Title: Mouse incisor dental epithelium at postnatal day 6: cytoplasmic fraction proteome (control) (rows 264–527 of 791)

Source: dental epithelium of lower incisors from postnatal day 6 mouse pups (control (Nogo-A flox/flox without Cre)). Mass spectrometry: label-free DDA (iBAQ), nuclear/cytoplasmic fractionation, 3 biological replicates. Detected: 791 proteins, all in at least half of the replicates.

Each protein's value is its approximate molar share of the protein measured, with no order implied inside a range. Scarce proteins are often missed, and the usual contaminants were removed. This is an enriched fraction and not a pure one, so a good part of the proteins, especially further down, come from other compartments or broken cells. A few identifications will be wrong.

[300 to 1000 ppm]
gene name,description,usual location
Clip1,CAP-Gly domain-containing linker protein 1,cytoplasm and cytoskeleton
Fkbp10,Peptidyl-prolyl cis-trans isomerase FKBP10,endoplasmic reticulum
Golga3,Golgin subfamily A member 3,cytoplasm and Golgi
Naca,"Nascent polypeptide-associated complex subunit alpha, muscle-specific form",cytoplasm and nucleus
Prdx5,"Peroxiredoxin-5, mitochondrial",mitochondrion and cytoplasm
Rpl13,Large ribosomal subunit protein eL13,cytoplasm
Rps23,Small ribosomal subunit protein uS12,cytoplasm and cytosol
Sae1,SUMO-activating enzyme subunit 1,nucleus
Surf4,Surfeit locus protein 4,endoplasmic reticulum and Golgi
Tmed9,Transmembrane emp24 domain-containing protein 9,endoplasmic reticulum and Golgi

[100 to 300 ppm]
gene,protein name,usual location
Abat,"4-aminobutyrate aminotransferase, mitochondrial",mitochondrion
Acad9,"Complex I assembly factor ACAD9, mitochondrial",mitochondrion
Acin1,Apoptotic chromatin condensation inducer in the nucleus,nucleus and nucleoplasm
Acot2/Acot1,"Acyl-coenzyme A thioesterase 2, mitochondrial",mitochondrion
Actn1,Alpha-actinin-1,cytoplasm and cytoskeleton
Adh5,Alcohol dehydrogenase class-3,cytoplasm
Adk,Adenosine kinase,nucleus and cytoplasm
Adpgk,ADP-dependent glucokinase,secreted
Ak1,Adenylate kinase isoenzyme 1,cytoplasm
Akr1a1,Aldo-keto reductase family 1 member A1,cytoplasm and cytosol
Akr1c18/Akr1c21,Aldo-keto reductase family 1 member C18,cytoplasm
Aldh7a1,Alpha-aminoadipic semialdehyde dehydrogenase,cytoplasm and cytosol
Anp32e,Acidic leucine-rich nuclear phosphoprotein 32 family member E,cytoplasm and nucleus
Anpep,Aminopeptidase N,cell membrane
Anxa3,Annexin A3,
Aoc3,Amine oxidase [copper-containing] 3,cell membrane
Apoa1,Apolipoprotein A-I,secreted
Aqp1,Aquaporin-1,cell membrane
Arl8b,ADP-ribosylation factor-like protein 8B,late endosome membrane and lysosome
Asah1,Acid ceramidase,lysosome and secreted
Atl3,Atlastin-3,endoplasmic reticulum
Atp2b1,Plasma membrane calcium-transporting ATPase 1,cell membrane and basolateral cell membrane
Atp5f1c,"ATP synthase F(1) complex subunit gamma, mitochondrial",mitochondrion
Atp6v1h,V-type proton ATPase subunit H,cytoplasmic vesicle and clathrin-coated vesicle membrane
Bax,Apoptosis regulator BAX,mitochondrion and cytoplasm
Blmh,Bleomycin hydrolase,cytoplasm and cytoplasmic granule
Bpifc,BPI fold-containing family C protein,secreted
Bpnt1,"3'(2'),5'-bisphosphate nucleotidase 1",
Bpnt2,"Golgi-resident adenosine 3',5'-bisphosphate 3'-phosphatase",Golgi
Brd4,Bromodomain-containing protein 4,nucleus and chromosome
Capn2,Calpain-2 catalytic subunit,cytoplasm and cell membrane
Capza1,F-actin-capping protein subunit alpha-1,cytoplasm and cytoskeleton
Capza2,F-actin-capping protein subunit alpha-2,
Capzb,F-actin-capping protein subunit beta,cytoplasm and cytoskeleton
Cct6a,T-complex protein 1 subunit zeta,cytoplasm
Cct8,T-complex protein 1 subunit theta,cytoplasm and cytoskeleton
Cd200,OX-2 membrane glycoprotein,cell membrane
Cd36,Platelet glycoprotein 4,cell membrane and apical cell membrane
Cd47,Leukocyte surface antigen CD47,cell membrane
Cd82,CD82 antigen,cell membrane and cytoplasmic vesicle
Cdc42,Cell division control protein 42 homolog,cell membrane and midbody
Cdh13,Cadherin-13,cell membrane and cytoplasm
Cfdp1,Craniofacial development protein 1,chromosome and centromere
Cfl2,Cofilin-2,nucleus and cytoplasm
Cltc,Clathrin heavy chain 1,cytoplasmic vesicle membrane and membrane
Clu,Clusterin,secreted and nucleus
Cmtm6,CKLF-like MARVEL transmembrane domain-containing protein 6,cell membrane and early endosome membrane
Cndp2,Cytosolic non-specific dipeptidase,cytoplasm
Cpne1,Copine-1,nucleus and cytoplasm
Cpq,Carboxypeptidase Q,endoplasmic reticulum and Golgi
Crabp1,Cellular retinoic acid-binding protein 1,cytoplasm
Crabp2,Cellular retinoic acid-binding protein 2,cytoplasm and endoplasmic reticulum
Ctsa,Lysosomal protective protein,lysosome
Ctsc,Dipeptidyl peptidase 1,lysosome
Cxadr,Coxsackievirus and adenovirus receptor homolog,cell membrane and basolateral cell membrane
Cyb5a,Cytochrome b5,endoplasmic reticulum and microsome membrane
Cyrib,CYFIP-related Rac1 interactor B,membrane and mitochondrion
Dbnl,Drebrin-like protein,cytoplasm and cytoskeleton
Ddah2,Putative hydrolase DDAH2,cytoplasm and mitochondrion
Ddi2,Protein DDI1 homolog 2,cytoplasm and cytosol
Dmkn,Dermokine,secreted
Dnm1,Dynamin-1,cell membrane and membrane
Dpep1,Dipeptidase 1,apical cell membrane and cell projection
Dpp7,Dipeptidyl peptidase 2,lysosome and cytoplasmic vesicle
Dpysl2,Dihydropyrimidinase-related protein 2,cytoplasm and cytosol
Dpysl3,Dihydropyrimidinase-related protein 3,cytoplasm and cell projection
Ece1,Endothelin-converting enzyme 1,cell membrane
Eef1b,Elongation factor 1-beta,
Eif1ax/Eif1a,"Eukaryotic translation initiation factor 1A, X-chromosomal",cytoplasm
Eif3c,Eukaryotic translation initiation factor 3 subunit C,cytoplasm
Eif3i,Eukaryotic translation initiation factor 3 subunit I,cytoplasm
Eif6,Eukaryotic translation initiation factor 6,cytoplasm and nucleus
Enam,Enamelin,secreted and extracellular space
Endod1,Endonuclease domain-containing 1 protein,secreted
Epdr1,Mammalian ependymin-related protein 1,lysosome and secreted
Ezr,Ezrin,apical cell membrane and cell projection
F11r,Junctional adhesion molecule A,cell junction and tight junction
Fdx1,"Adrenodoxin, mitochondrial",mitochondrion
Fkbp9,Peptidyl-prolyl cis-trans isomerase FKBP9,endoplasmic reticulum
Gatd3,"Glutamine amidotransferase-like class 1 domain-containing protein 3, mitochondrial",mitochondrion
Gdi1,Rab GDP dissociation inhibitor alpha,cytoplasm and Golgi
Ggt1,Glutathione hydrolase 1 proenzyme,cell membrane
Gja1,Gap junction alpha-1 protein,cell membrane and cell junction
Gnai3,Guanine nucleotide-binding protein G(i) subunit alpha-3,cytoplasm and cell membrane
Gnaq,Guanine nucleotide-binding protein G(q) subunit alpha,cell membrane and Golgi
Gss,Glutathione synthetase,
Gyg1,Glycogenin-1,cytoplasm and nucleus
Hadha,"Trifunctional enzyme subunit alpha, mitochondrial",mitochondrion
Hal,Histidine ammonia-lyase,
Hdgfl2,Hepatoma-derived growth factor-related protein 2,cytoplasm and nucleus
Hm13,Signal peptide peptidase,endoplasmic reticulum and membrane
Hnrnpul2,Heterogeneous nuclear ribonucleoprotein U-like protein 2,nucleus
Hspe1,"10 kDa heat shock protein, mitochondrial",mitochondrion
Iqgap1,Ras GTPase-activating-like protein IQGAP1,cell membrane and nucleus
Kpnb1,Importin subunit beta-1,cytoplasm and nucleus
Lasp1,LIM and SH3 domain protein 1,cytoplasm and cell cortex
Lcp1,Plastin-2,cytoplasm and cytoskeleton
Lman2,Vesicular integral-membrane protein VIP36,Golgi
Lmna,Prelamin-A/C,nucleus and nucleoplasm
Lrp1,Prolow-density lipoprotein receptor-related protein 1,cell membrane and membrane
Marcksl1,MARCKS-related protein,cytoplasm and cytoskeleton
Mat2a,S-adenosylmethionine synthase isoform type-2,
Me2,"NAD-dependent malic enzyme, mitochondrial",mitochondrion
Mif,Macrophage migration inhibitory factor,secreted and cytoplasm
Mlec,Malectin,endoplasmic reticulum
Mme,Neprilysin,cell membrane
Mrc2,C-type mannose receptor 2,membrane
Nccrp1,F-box only protein 50,cytoplasm
Ndrg2,Protein NDRG2,cytoplasm and perinuclear region
Nme2,Nucleoside diphosphate kinase B,cytoplasm and cell projection
Nolc1,Nucleolar and coiled-body phosphoprotein 1,nucleus and nucleolus
Npepps,Puromycin-sensitive aminopeptidase,cytoplasm and cytosol
Nradd,Death domain-containing membrane protein NRADD,cell membrane and nucleus
Nudt14,Uridine diphosphate glucose pyrophosphatase NUDT14,cytoplasm
Nutf2,Nuclear transport factor 2,cytoplasm and cytosol
Otub1,Ubiquitin thioesterase OTUB1,cytoplasm
P3h1,Prolyl 3-hydroxylase 1,endoplasmic reticulum and secreted
P4ha2,Prolyl 4-hydroxylase subunit alpha-2,endoplasmic reticulum
Park7,Parkinson disease protein 7 homolog,cell membrane and cytoplasm
Pck2,"Phosphoenolpyruvate carboxykinase [GTP], mitochondrial",mitochondrion
Pgd,"6-phosphogluconate dehydrogenase, decarboxylating",cytoplasm
Pgm1,Phosphoglucomutase-1,cytoplasm
Phgdh,D-3-phosphoglycerate dehydrogenase,
Plod2,"Procollagen-lysine,2-oxoglutarate 5-dioxygenase 2",rough endoplasmic reticulum membrane
Plscr3,Phospholipid scramblase 3,mitochondrion and nucleus
Pon2,Serum paraoxonase/arylesterase 2,membrane
Por,NADPH--cytochrome P450 reductase,endoplasmic reticulum
Ppp1ca,Serine/threonine-protein phosphatase PP1-alpha catalytic subunit,cytoplasm and nucleus
Ppp1r9b,Neurabin-2,cytoplasm and cytoskeleton
Ppp2cb,Serine/threonine-protein phosphatase 2A catalytic subunit beta isoform,cytoplasm and nucleus
Ppp2r1a,Serine/threonine-protein phosphatase 2A 65 kDa regulatory subunit A alpha isoform,cytoplasm and nucleus
Prcp,Lysosomal Pro-X carboxypeptidase,lysosome
Prkar1a,cAMP-dependent protein kinase type I-alpha regulatory subunit,cell membrane
Prpf19,Pre-mRNA-processing factor 19,nucleus and nucleoplasm
Psma7/Psma8,Proteasome subunit alpha type-7,cytoplasm and nucleus
Psmb3,Proteasome subunit beta type-3,cytoplasm and nucleus
Psmb4,Proteasome subunit beta type-4,cytoplasm and nucleus
Psmb5,Proteasome subunit beta type-5,cytoplasm and nucleus
Psmd3,26S proteasome non-ATPase regulatory subunit 3,
Psme3ip1,PSME3-interacting protein,nucleus
Ptges3,Prostaglandin E synthase 3,cytoplasm
Ptgfrn,Prostaglandin F2 receptor negative regulator,endoplasmic reticulum and Golgi
Ptgr2,Prostaglandin reductase 2,cytoplasm
Rab18,Ras-related protein Rab-18,endoplasmic reticulum and Golgi
Rab5a,Ras-related protein Rab-5A,cell membrane and early endosome membrane
Rab5b,Ras-related protein Rab-5B,cell membrane and early endosome membrane
Rbbp4,Histone-binding protein RBBP4,nucleus and chromosome
Rbbp7,Histone-binding protein RBBP7,nucleus
Rcn2,Reticulocalbin-2,endoplasmic reticulum
Reep5,Receptor expression-enhancing protein 5,endoplasmic reticulum and sarcoplasmic reticulum membrane
Rexo2,"Oligoribonuclease, mitochondrial",mitochondrion and cytoplasm
Rnpep,Aminopeptidase B,secreted
Rpl11,Large ribosomal subunit protein uL5,nucleus and nucleolus
Rpl15,Large ribosomal subunit protein eL15,cytoplasm
Rpl23a,Large ribosomal subunit protein uL23,cytoplasm and nucleus
Rpl34,Large ribosomal subunit protein eL34,cytoplasm and cytosol
Rpl35,Large ribosomal subunit protein uL29,cytoplasm
Rpl4,Large ribosomal subunit protein uL4,cytoplasm
Rpl6,Large ribosomal subunit protein eL6,cytoplasm and cytosol
Rpl7a,Large ribosomal subunit protein eL8,cytoplasm
Rpl8,Large ribosomal subunit protein uL2,cytoplasm
Rps13,Small ribosomal subunit protein uS15,cytoplasm and nucleus
Rps16,Small ribosomal subunit protein uS9,cytoplasm and nucleus
Rps24,Small ribosomal subunit protein eS24,cytoplasm and nucleus
Rps26,Small ribosomal subunit protein eS26,cytoplasm and cytosol
Rps28,Small ribosomal subunit protein eS28,cytoplasm and cytosol
Rps3a,Small ribosomal subunit protein eS1,cytoplasm and nucleus
Rps4x,Small ribosomal subunit protein eS4,cytoplasm and nucleus
Rps6,Small ribosomal subunit protein eS6,cytoplasm and nucleus
Rps9,Small ribosomal subunit protein uS4,cytoplasm and nucleus
Rtn4,Reticulon-4,endoplasmic reticulum and cell membrane
S100a11,Protein S100-A11,cytoplasm and nucleus
Scarb2,Lysosome membrane protein 2,lysosome
Serpina1c/Serpina1a,Alpha-1-antitrypsin 1-3,secreted
Sfr1,Swi5-dependent recombination DNA repair protein 1 homolog,nucleus
Sfxn3,Sideroflexin-3,mitochondrion
Sord,Sorbitol dehydrogenase,mitochondrion and cell projection
Sri,Sorcin,cytoplasm and sarcoplasmic reticulum membrane
Srm,Spermidine synthase,
Ssr4,Translocon-associated protein subunit delta,endoplasmic reticulum
Stx12,Syntaxin-12,endosome membrane and Golgi
Sub1,Activated RNA polymerase II transcriptional coactivator p15,nucleus
Sucla2,"Succinate--CoA ligase [ADP-forming] subunit beta, mitochondrial",mitochondrion
Suox,"Sulfite oxidase, mitochondrial",mitochondrion
Tagln2,Transgelin-2,
Tcof1,Treacle protein,nucleus and nucleolus
Tgoln1/Tgoln2,Trans-Golgi network integral membrane protein 1,cell membrane and Golgi
Them5,Acyl-coenzyme A thioesterase THEM5,mitochondrion
Thop1,Thimet oligopeptidase,cytoplasm
Tmed2,Transmembrane emp24 domain-containing protein 2,cytoplasmic vesicle membrane and cytoplasmic vesicle
Tmx3,Protein disulfide-isomerase TMX3,endoplasmic reticulum
Tollip,Toll-interacting protein,cytoplasm and endosome
Tom1,Target of Myb1 membrane trafficking protein,cytoplasm and endosome membrane
Trim28,Transcription intermediary factor 1-beta,nucleus
Tuba4a,Tubulin alpha-4A chain,cytoplasm and cytoskeleton
Ube2k,Ubiquitin-conjugating enzyme E2 K,cytoplasm
Uqcrfs1,"Cytochrome b-c1 complex subunit Rieske, mitochondrial",mitochondrion
Usp5,Ubiquitin carboxyl-terminal hydrolase 5,cytoplasm and stress granule
Vamp8,Vesicle-associated membrane protein 8,lysosome and late endosome membrane
Vat1,Synaptic vesicle membrane protein VAT-1 homolog,cytoplasm and mitochondrion
Vcl,Vinculin,cell membrane and cell junction
Vdac2,Non-selective voltage-gated ion channel VDAC2,mitochondrion and membrane
Wasf2,Actin-binding protein WASF2,cytoplasm and cytoskeleton
Yipf3,Protein YIPF3,cell membrane and Golgi
Ywhah,14-3-3 protein eta,cytoplasm
Ywhaq,14-3-3 protein theta,cytoplasm

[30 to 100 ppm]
gene,name,usual location
Acadvl,"Very long-chain specific acyl-CoA dehydrogenase, mitochondrial",mitochondrion
Actc1,"Actin, alpha cardiac muscle 1",cytoplasm and cytoskeleton
Adprs,ADP-ribosylhydrolase ARH3,nucleus and cytoplasm
Arl1,ADP-ribosylation factor-like protein 1,Golgi and membrane
Bcat2,"Branched-chain-amino-acid aminotransferase, mitochondrial",mitochondrion
Cdc37,Hsp90 co-chaperone Cdc37,cytoplasm
Ethe1,"Persulfide dioxygenase ETHE1, mitochondrial",cytoplasm and nucleus
Fam3c,Protein FAM3C,secreted and cytoplasmic vesicle
Fkbp4,Peptidyl-prolyl cis-trans isomerase FKBP4,cytoplasm and cytosol
Gba1,Lysosomal acid glucosylceramidase,lysosome
Gcat,"2-amino-3-ketobutyrate coenzyme A ligase, mitochondrial",mitochondrion and nucleus
Gpd2,"Glycerol-3-phosphate dehydrogenase, mitochondrial",mitochondrion
Gpld1,Phosphatidylinositol-glycan-specific phospholipase D,secreted
Grhpr,Glyoxylate reductase/hydroxypyruvate reductase,
Gtf2f1,General transcription factor IIF subunit 1,nucleus
Hnrnpm,Heterogeneous nuclear ribonucleoprotein M,nucleus
Hspa4l,Heat shock 70 kDa protein 4L,cytoplasm and nucleus
Map4,Microtubule-associated protein 4,cytoplasm and cytoskeleton
Nptn,Neuroplastin,cell membrane and postsynaptic density
P4ha1,Prolyl 4-hydroxylase subunit alpha-1,endoplasmic reticulum
Pdhb,"Pyruvate dehydrogenase E1 component subunit beta, mitochondrial",mitochondrion
Pgls,6-phosphogluconolactonase,cytoplasm
Pitpnb,Phosphatidylinositol transfer protein beta isoform,Golgi and endoplasmic reticulum
Pkp1,Plakophilin-1,nucleus and cytoplasm
Plin3,Perilipin-3,lipid droplet and endosome membrane
Ppm1b,Protein phosphatase 1B,cytoplasm and cytosol
Prkaca/Prkacb,cAMP-dependent protein kinase catalytic subunit alpha,cytoplasm and cell membrane
Prom2,Prominin-2,apical cell membrane and basolateral cell membrane
Psma1,Proteasome subunit alpha type-1,cytoplasm and nucleus
Rab10,Ras-related protein Rab-10,cytoplasmic vesicle membrane and Golgi
Rabac1,Prenylated Rab acceptor protein 1,cell membrane and cytoplasm
Rpl10a,Large ribosomal subunit protein uL1,cytoplasm
Rpl28,Large ribosomal subunit protein eL28,cytoplasm
Rpl31,Large ribosomal subunit protein eL31,cytoplasm
Rpn1,Dolichyl-diphosphooligosaccharide--protein glycosyltransferase subunit 1,endoplasmic reticulum
Rps21,Small ribosomal subunit protein eS21,cytoplasm and cytosol
Sdhb,"Succinate dehydrogenase [ubiquinone] iron-sulfur subunit, mitochondrial",mitochondrion
Slc16a1,Monocarboxylate transporter 1,cell membrane and basolateral cell membrane
Slc44a1,Choline transporter-like protein 1,cell membrane and mitochondrion
Srsf6,Serine/arginine-rich splicing factor 6,nucleus
Stx7,Syntaxin-7,early endosome membrane
Tm9sf2,Transmembrane 9 superfamily member 2,endosome membrane and Golgi
Tm9sf3,Transmembrane 9 superfamily member 3,membrane
Tmed1,Transmembrane emp24 domain-containing protein 1,cell membrane and endoplasmic reticulum
Tpbg,Trophoblast glycoprotein,cell membrane
Ttr,Transthyretin,secreted
Tubb2b,Tubulin beta-2B chain,cytoplasm and cytoskeleton
Ykt6,Synaptobrevin homolog YKT6,cytoplasm and cytosol